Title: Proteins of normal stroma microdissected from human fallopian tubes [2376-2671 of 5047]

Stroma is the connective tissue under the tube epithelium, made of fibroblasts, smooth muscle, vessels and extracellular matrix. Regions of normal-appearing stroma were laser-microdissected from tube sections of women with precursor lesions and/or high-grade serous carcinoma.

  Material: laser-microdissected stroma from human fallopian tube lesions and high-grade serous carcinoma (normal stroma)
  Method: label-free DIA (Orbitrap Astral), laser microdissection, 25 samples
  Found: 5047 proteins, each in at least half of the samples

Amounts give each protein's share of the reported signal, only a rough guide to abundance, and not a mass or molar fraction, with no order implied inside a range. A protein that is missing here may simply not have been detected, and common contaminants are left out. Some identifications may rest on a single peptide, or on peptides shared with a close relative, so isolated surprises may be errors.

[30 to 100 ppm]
ABI2; ACAD8; ACBD3; ACOT7; ACOX1; ACSL3; ADAM17; AGK.
ALDH3B1; AOX1; AP1G1; AP3D1; ARF5; ARHGAP18; ARHGAP6; ARHGEF12.
ARHGEF17; ARL6IP4; ARL8A; ATP1A2; BAG2; BARGIN/SH3BP1; BBS7; BCAT2.
BTD; CAB39; CADM1; CBFB; CCAR1; CCDC124; CD59; CDC42EP1.
CHIT1; CMPK1; CNOT2; CNPY2; COMMD5; COPS2; COQ6; COX5A.
COX7A2L; CPVL; CRAT; CSNK1A1; CSTF3; CUX1; CXADR; CYP20A1.
CYP27A1; DAP; DCAKD; DCTD; DCTN4; DHX30; DHX38; DIAPH1.
DNAJB11; DNAJC13; DNPH1; DPP3; DRG2; DUT; EDC3; EIF2AK2.
EIF3J; EIF4G3; EMC1; EML1; EPHB2; ESR1; ETHE1; EVA1C.
EXOSC6; F3; FBLN7; FGL2; FIP1L1; FKBP5; FXYD1; GABPA.
GALNT2; GARS1; GHDC; GIT2; GLA; GLTP; GMFB; GMPPA.
GNL3; GNPDA2; GOLM2; GPC1; GPR173; GSPT1; HBG1; HDAC4.
HDHD3; HEBP2; HINT3; HRAS; HRC; HSPA14; HSPBP1; HTT.
IDUA; IGHG3; IGHV3-15; IGKV1-17; IGLV3-19; IK; IL16; IL1A.
IL33; INPP5A; ISOC2; ITIH5; IWS1; KANK3; KDM2A; KDM3B.
KHDRBS3; KIF13A; KLHL36; LARP1; LETM1; LGALS9; LIG3; LMAN2L.
LMF2; LPCAT3; LRRC59; LSM2; LUC7L3; LXN; LZTFL1; MAP1A.
MDN1; MEIS1; MEMO1; METTL26; MIA3; MMRN2; MORC3; MOV10.
MPI; MRPL11; MRPL15; MSLN; MTREX; MYBBP1A; MYEF2; MYO1D.
MYO5B; NADSYN1; NAGA; NCBP1; NDRG3; NDUFB5; NEDD4L; NEK7.
NELFA; NHERF2; NMT1; NOLC1; NOS2; NRF1; NT5DC2; NUP188.
NUP54; NXN; ODF2; OPLAH; OXSR1; PAAF1; PAF1; PAK4.
PDE12; PDE5A; PDLIM3; PDP1; PDZD11; PECAM1; PEX5; PFDN4.
PHF2; PIGR; PIH1D1; PIN1; PIN4; PIP4K2A; PKP3; PLAA.
PLBD2; PLOD1; PLPBP; PNKP; PNPLA6; POMGNT2; PPM1B; PPP1R2/PPP1R2B.
PPP2R5C; PPP4C; PRKCA; PRKCD; PRKRA; PRPF38A; PRPSAP2; PSMB4.
PTPN1; PTPRF; RAB8A; RAB9A; RABGGTA; RAD23A; RASA3; RBBP7.
RHBDD1; RNF25; ROR2; RPL28; RRP9; RSL1D1; RTF1; S1PR2.
SAP30BP; SARS2; SCAF4; SCGB2A1; SCP2; SEC24A; SEC24D; SELENOP.
SERBP1; SERPINA6; SETMAR; SH3PXD2B; SIN3A; SLC12A4; SLC25A22; SLC30A9.
SMAP1; SMARCC2; SMCHD1; SMIM20; SMTN; SPATA20; SRC; SREK1.
SRPRA; STAB1; SURF6; TAB1; TAOK3; TAP2; TBC1D2B; TBCEL.
THBS3; THOP1; TIMM13; TIPRL; TLE3; TMOD3; TNC; TNS3.
TOMM5; TOR1A; TP53I3; TPPP; TRAM1; TRAPPC3; TRIO; TUBGCP2.
TUBGCP3; TUBGCP4; TWF1; U2SURP; UBAP2L; UBASH3B; UBE2K; UBE2L3.
UBQLN2; UBXN7; UROD; USP10; USP15; USP47; USP8; VAMP5.
WASH3P/WASH2P; WASHC4; WDR18; XAB2; XPNPEP1; YES1; YLPM1; ZNF516.